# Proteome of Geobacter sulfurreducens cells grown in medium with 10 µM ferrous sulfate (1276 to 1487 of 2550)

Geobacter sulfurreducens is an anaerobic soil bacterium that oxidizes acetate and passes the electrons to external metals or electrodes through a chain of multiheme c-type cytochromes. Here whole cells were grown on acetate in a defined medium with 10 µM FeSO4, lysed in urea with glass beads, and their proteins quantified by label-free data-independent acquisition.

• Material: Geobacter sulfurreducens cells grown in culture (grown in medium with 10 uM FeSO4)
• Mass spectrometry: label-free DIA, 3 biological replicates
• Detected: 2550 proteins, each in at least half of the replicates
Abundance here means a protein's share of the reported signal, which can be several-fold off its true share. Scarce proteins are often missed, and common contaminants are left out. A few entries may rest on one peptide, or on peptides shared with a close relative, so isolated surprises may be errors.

symbol,accession,protein,amount (ppm)
GSU1727,Q74CE7,"Zinc finger transcriptional regulator, TraR/DksA family",90
GSU0143,Q74GV1,CinA-like protein,90
GSU2973,Q748M8,"Lipoprotein, putative",90
pyrK,Q74CB8,"Dihydroorotate dehydrogenase B (NAD(+)), electron transfer subunit",90
hinT,Q74D94,Purine nucleoside phosphoramidase,90
cheB3,P62640,Protein-glutamate methylesterase/protein-glutamine glutaminase 3,90
GSU0540,Q74FR6,DUF4177 domain-containing protein,89
GSU2242,Q74AV8,ADP-heptose--lipopolysaccharide heptosyltransferase,89
ligA,Q74ER9,DNA ligase,89
GSU0226,Q74GM0,L-lactate permease,89
etfB,Q749E6,"Electron transfer flavoprotein, beta subunit",89
fcl,Q74FI1,GDP-L-fucose synthase,89
smpB,Q74CG4,SsrA-binding protein,89
GSU0880,Q74ES9,Molybdopterin-binding iron-sulfur cluster-binding oxidoreductase MopB-3,88
paaK-3,Q74BJ0,Phenylacetate--coenzyme A ligase,88
GSU2534,Q74A56,"Response receiver sensor diguanylate cyclase, PAS domain-containing",88
GSU2346,Q74AK8,TIGR00341 family protein,88
GSU3295,Q747H1,Lar_N domain-containing protein,88
fabF-1,Q74FZ2,3-oxoacyl-(Acyl carrier protein) synthase II,87
cheW40H-2,Q74AY1,Scaffold protein CheW associated with MCPs of class 40H,87
GSU0169,Q74GS6,"ABC transporter, ATP-binding protein",87
mfd,Q74H75,Transcription-repair-coupling factor,87
mtnP,Q74E52,S-methyl-5'-thioadenosine phosphorylase,87
GSU0712,Q74F97,Uncharacterized protein,87
GSU3371,Q746Z6,"TIM barrel protein, AP endonuclease family 2/xylose isomerase-like family",86
GSU1937,Q74BT9,"Nucleotide cyclase, HAMP and GGDEF-related domain-containing",86
kdsC,Q74BY6,3-deoxy-D-manno-octulosonate 8-phosphate phosphatase KdsC,86
GSU2497,Q74A93,"Lipoprotein, putative",86
lpxB,Q74AT9,Lipid-A-disaccharide synthase,86
treS,Q74AJ3,Maltokinase,86
mcp64H-8,Q74F43,"Methyl-accepting chemotaxis sensory transducer, class 40+24H",86
thiF-2,Q74DG6,Thiamin biosynthesis thiocarboxylate synthase,85
GSU3251,Q747L4,DUF1722 domain-containing protein,85
GSU2609,Q749Y3,PilB/PulE/GspE family ATPase,85
GSU0238,Q74GK8,Radical SAM domain iron-sulfur cluster-binding oxidoreductase with cobalamin-binding-like domain,85
GSU2733,Q749K3,Uncharacterized protein,85
GSU2413,Q74B20,"ABC transporter, ATP-binding protein",85
GSU3437,Q746T1,Histidine kinase,84
GSU1620,Q74CQ3,4Fe-4S ferredoxin-type domain-containing protein,84
glnE,Q746Y9,Glutamate--ammonia ligase adenylyltransferase,84
GSU2486,Q74AA4,GTPase,84
GSU2489,Q74AA1,"Magnesium-dependent deoxyribonuclease, TatD family, and radical SAM domain iron-sulfur oxidoreductase",84
ruvA,Q74E87,Holliday junction branch migration complex subunit RuvA,84
GSU2277,Q74AS4,"Peptidoglycan-binding lipoprotein, SPOR and NLPC_P60 domain-containing",84
GSU2509,Q74A81,"Undecaprenyl-phosphate glycosyltransferase, putative",84
GSU1656,Q74CL6,"Response receiver sensor diguanylate cyclase, PAS domain-containing",84
GSU2104,Q74BD7,"Lipoprotein, putative",83
glpA,Q749I2,"Glycerol-3-phosphate dehydrogenase, FAD-dependent",83
cheX-3,Q74BI2,Protein phosphoaspartate phosphatase CheX,83
hemD,Q747I0,Uroporphyrinogen III methylase,83
yrdC,Q74CS6,tRNA (N6-threonylcarbamyl-A37) modification ATPase,83
GSU2939,Q748R2,"Outer membrane channel, putative",83
GSU2726,Q749L6,Outer membrane channel,83
GSU0982,Q74EI0,"Phage protein D, putative",83
GSU2488,Q74AA2,Arginine dihydrolase ArgZ/ArgE-like C-terminal second subdomain domain-containing protein,82
murB,P61435,UDP-N-acetylenolpyruvoylglucosamine reductase,82
GSU0552,Q74FQ4,Reverse transcriptase,82
bioB,Q74CT7,Biotin synthase,82
GSU1360,Q74DF6,Sir2 superfamily protein,82
GSU1621,Q74CQ2,LUD_dom domain-containing protein,81
radA,Q74GG1,DNA repair protein RadA,81
GSU1011,Q74EF1,TPR domain protein,81
GSU0133,Q74GW1,Recombination-associated protein RdgC,81
GSU0140,Q74GV4,Phosphoribosylaminoimidazole carboxylase-related protein,81
GSU1971,Q74BS0,Glycosyltransferase,81
GSU3360,Q747A7,"Zinc-dependent peptidase, M16 family",81
proB,Q747Q3,Glutamate 5-kinase,81
GSU3343,Q747C4,SpoVR-like family protein,80
GSU3396,Q746X2,"Helix-turn-helix transcriptional regulator, GntR family",80
GSU1817,Q74C58,"Outer membrane lipoprotein, Slp family",80
GSU1007,Q74EF5,"Sensor cyclic diguanylate phosphodiesterase, GAF and GAF domain-containing",80
cobA,Q74CU4,Corrinoid adenosyltransferase,80
trmL,Q74DW8,tRNA (cytidine(34)-2'-O)-methyltransferase,80
GSU1431,Q74D88,"Kinase, putative",80
GSU2755,Q749I7,Histidine kinase,80
flgK,Q748F9,Flagellar hook-associated protein 1,79
GSU2499,Q74A91,F5/8 type C domain-containing protein,79
lptB,Q74BZ0,"Lipopolysaccharide ABC transporter, ATP-binding protein",79
GSU3240,Q747M5,"Radical SAM domain iron-sulfur cluster-binding oxidoreductase, DUF2344-containing",79
GSU1773,Q74CA1,Zinc metalloendopeptidase M23 domain protein,79
GSU1432,Q74D87,TPR domain protein,79
GSU1976,Q74BR5,"Glycosyltransferase, YqgM-like family",79
cheA40H,Q74AX7,Histidine kinase,79
GSU1813,Q74C62,Uncharacterized protein,78
GSU2980,Q748M1,Putative nickel-responsive regulator,78
GSU1955,Q74BS1,"Adenylyltransferase, putative",78
GSU3345,Q747C2,Uncharacterized protein,78
GSU1069,Q74E94,DUF485 domain-containing protein,78
nuoN-1,Q74G95,NADH-quinone oxidoreductase subunit N,78
cysG,Q747I4,Precorrin-2 dehydrogenase,78
mscL,Q749E9,Large-conductance mechanosensitive channel,78
GSU0887,Q74ES2,AAA domain-containing protein,78
GSU0450,Q74G02,"Putative pyruvate, phosphate dikinase regulatory protein",77
GSU1128,Q74E36,Acyl-CoA thioesterase,77
csx14,Q74H41,CRISPR-associated protein,77
GSU2450,Q74B12,"Hydrolase, putative",77
gnfL,Q74EF8,Histidine kinase,77
mnmE,Q746Q3,tRNA modification GTPase MnmE,77
ybhG,Q749C0,"Efflux pump, RND family, membrane fusion protein",77
GSU1668,Q74CK5,Uncharacterized protein,77
GSU1562,Q74CV9,Thiamine_BP domain-containing protein,76
GSU3486,I7FK55,Uncharacterized protein,76
GSU1232,Q74DT3,Uncharacterized protein,76
GSU1876,Q74C01,Cache_2 domain-containing protein,76
GSU2465,Q74AC5,"Metal-dependent hydrolase, beta-lactamase superfamily",76
GSU2289,Q74AR3,Nicotinate phosphoribosyltransferase,76
GSU2745,Q749J7,"ATPase, AAA family",75
GSU3359,Q747A8,ATPase dynein-related AAA domain-containing protein,75
GSU2094,Q74BE7,Response receiver-modulated cyclic diguanylate phosphodiesterase,75
GSU2313,Q74AN9,Response receiver-modulated diguanylate cyclase,75
GSU2642,Q749V0,Lipoprotein cytochrome c,75
GSU2783,Q749G0,"Metal-dependent phosphohydrolase, HDc domain-containing, putative",75
bioD,Q74CT8,ATP-dependent dethiobiotin synthetase BioD,75
GSU3020,Q748I2,"Acyltransferase, left-handed parallel beta-helix (Hexapeptide repeat) family, lipoyl attachment domain-containing",75
GSU1488,Q74D31,"Membrane protein, putative",75
ptsH,Q74BZ5,Phosphocarrier protein HPr,75
exeA,Q74CY4,"Peptidoglycan-binding ATPase, putative",75
GSU0530,Q74FS6,Histidine triad (HIT) family hydrolase,74
GSU3461,Q746Q7,Acyl-CoA thioesterase,74
GSU1959,Q74BU5,"Exopolysaccharide biosynthesis protein, putative",74
cobD,Q748L2,L-threonine-O-3-phosphate decarboxylase,74
GSU2583,Q74A08,"Amidohydrolase, YcaC-related protein",74
GSU0593,Q74FL4,"Cytochrome b, putative",73
nuoK1,Q74G98,NADH-quinone oxidoreductase subunit K 1,73
rsgA,Q74A60,Small ribosomal subunit biogenesis GTPase RsgA,73
GSU0078,Q74H15,PilZ domain protein,73
GSU0427,Q74G25,"Bacterial SH3 domain lipoprotein, putative",73
GSU2916,Q748T5,Histidine kinase,73
tag,Q74FN9,3-methyladenine-DNA glycosylase I,73
GSU0372,Q74G75,Sigma-54-dependent transcriptional response regulator,73
GSU0911,Q74EQ1,Iron-sulfur cluster-binding oxidoreductase,73
GSU0362,Q74G85,Uncharacterized protein,73
rimM,Q74FG4,Ribosome maturation factor RimM,73
GSU0231,Q74GL5,DUF4388 domain-containing protein,72
GSU0310,Q74GD6,"Phospholipase, patatin family, putative",72
lpdA-4,Q74DK1,Dihydrolipoamide dehydrogenase,72
polA,Q74FR5,DNA polymerase I,72
pcrA,Q746V7,DNA helicase,72
pdxA,Q3V8D3,4-hydroxythreonine-4-phosphate dehydrogenase,72
GSU2492,Q74A98,Histidine kinase,72
GSU3327,Q747E0,DUF2288 domain-containing protein,72
GSU1230,Q74DT5,"ABC transporter, periplasmic substrate-binding protein",71
GSU2458,Q74B27,Transpeptidase,71
GSU0288,Q74GF8,HEAT-like repeat-containing protein,71
GSU2643,Q749U9,Lipoprotein cytochrome c,71
pcnB,Q747L5,Poly(A) polymerase I,71
GSU1327,Q74DI9,Homocysteine S-methyltransferase domain protein,71
dacA,Q74EU1,Diadenylate cyclase,71
GSU2714,Q749M8,"Metal-dependent hydrolase, beta-lactamase superfamily",71
GSU1770,Q74CA4,Cohesin domain-containing protein,70
cheW40H-1,Q74AX9,Scaffold protein CheW associated with MCPs of class 40H,70
GSU1879,Q74BZ8,Winged-helix transcriptional response regulator,70
GSU1794,Q74C80,dITP/XTP pyrophosphatase,70
GSU1370,Q74DE6,"Oxidoreductase, aldo/keto reductase family",70
trpG,Q74AH3,"Anthranilate synthase, glutamine amidotransferase subunit",70
gspN,Q74GC7,"Type II secretion system protein GspN, putative",70
GSU0394,Q74G55,"Efflux pump, RND family, inner membrane protein",70
GSU0718,Q74F91,Histidine kinase,70
can-2,Q74AP5,Carbonic anhydrase,69
thiS,Q74FL8,Thiamin biosynthesis sulfur carrier protein,69
holB,Q74AW9,DNA polymerase III subunit delta',69
GSU1046,Q74EB7,DUF2156 domain-containing protein,69
gspG,Q74GC0,Type II secretion system core protein G,69
recN,Q74BH7,DNA repair protein RecN,68
GSU0366,Q74G81,Helix-turn-helix XRE domain protein,68
GSU1452,Q74D67,Uncharacterized RNA methyltransferase GSU1452,68
GSU2476,Q74AB4,TPR domain protein,68
GSU1561,Q74CW0,Penicillin-insensitive transglycosylase,68
GSU2815,Q749C8,Histidine kinase,68
GSU2634,Q749V8,Uncharacterized protein,67
prmC,Q748B2,Release factor glutamine methyltransferase,67
ptsP,Q74DZ9,Phosphoenolpyruvate--protein phosphotransferase,67
GSU1702,Q74CH1,ROK domain transcriptional regulator/sugar kinase,67
GSU3335,Q747D2,DUF507 domain-containing protein,67
GSU0452,Q74G00,Histidine kinase,67
GSU0899,Q74ER1,DUF445 domain-containing protein,66
GSU2247,Q74AV3,dTDP-4-dehydrorhamnose reductase,66
GSU1131,Q74E33,"GTPase-activating protein, putative",66
GSU0104,Q74GY9,"Response regulator, putative",66
GSU2524,Q74A66,Sigma-54-dependent transcriptional response regulator,66
GSU1458,Q74D61,TPR domain protein,66
GSU3139,Q747X6,Cofac_haem_bdg domain-containing protein,66
msrB,Q74B11,Peptide methionine sulfoxide reductase MsrB,65
ybeY,Q74AR8,Endoribonuclease YbeY,65
pulP,Q74C95,"Type II secretion system protein PulP, putative",65
GSU0931,Q74EN1,Rhodanese homology domain and YceI domain protein,65
GSU1038,Q74EC5,Histidine kinase,65
GSU1436,Q74D83,Uncharacterized protein,65
GSU1639,Q74CN4,"Winged helix-turn-helix transcriptional regulator, Rrf2 family",65
GSU1511,Q74D08,Glycosyltransferase,65
GSU2147,Q74B94,Heavy metal-translocating P-type ATPase,65
dnaG,Q748B7,DNA primase,65
hyaP,Q74GX4,"Periplasmically oriented, membrane-bound",64
puuR,Q74A51,"Helix-turn-helix transcriptional regulator PuuR, cupin domain-containing",64
GSU1997,Q74BP4,"Iron-sulfur cluster-binding oxidoreductase, cyano_FeS_chp family",64
trpF,Q74AH7,N-(5'-phosphoribosyl)anthranilate isomerase,64
GSU1528,Q74CZ1,"ABC transporter, periplasmic substrate-binding protein",64
GSU2135,Q74BA6,"Efflux pump, RND family, inner membrane protein",64
tldD,Q74ER4,"Zinc protease TldD, putative modulator of DNA gyrase",64
GSU0391,Q74G58,"Efflux pump, RND family, outer membrane protein",64
GSU1552,Q74CW9,Histidine kinase,63
GSU0573,Q74FN3,"Alcohol dehydrogenase, zinc-containing",63
GSU1877,Q74C00,"Oxidoreductase, 2-nitropropane dioxygenase family",63
GSU0886,Q74ES3,Radical SAM domain iron-sulfur cluster-binding oxidoreductase,63
greB,Q74DW4,Transcription elongation factor GreB,63
GSU1192,Q74DX3,PilZ domain protein,63
GSU2998,Q748K3,Pyridoxamine 5'-phosphate oxidase family protein,63
mobA-1,Q747W8,Molybdenum cofactor guanylyltransferase,62
GSU1361,Q74DF5,Piwi domain protein,62
GSU0448,Q74G04,Peptidase M20 domain-containing protein 2,62
hoxS,Q749M3,"Bidirectional NAD-reducing hydrogenase, small subunit",62
nifS-2,Q74A21,Cysteine desulfurase,62